CD248 – Uncharacterized protein, Gallus gallus [E1BQ95]

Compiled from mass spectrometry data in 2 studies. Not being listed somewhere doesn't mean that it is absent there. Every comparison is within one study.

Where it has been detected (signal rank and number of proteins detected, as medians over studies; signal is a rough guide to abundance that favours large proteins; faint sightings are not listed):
brain	rank 3600 of 6300 (1 study)

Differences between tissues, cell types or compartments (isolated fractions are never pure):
migrasomes (collagen) vs cell body — Gallus gallus embryo cells — 3.7x higher (n=3)
migrasomes (trypsin) vs cell body — Gallus gallus embryo cells — 3.9x higher (n=2)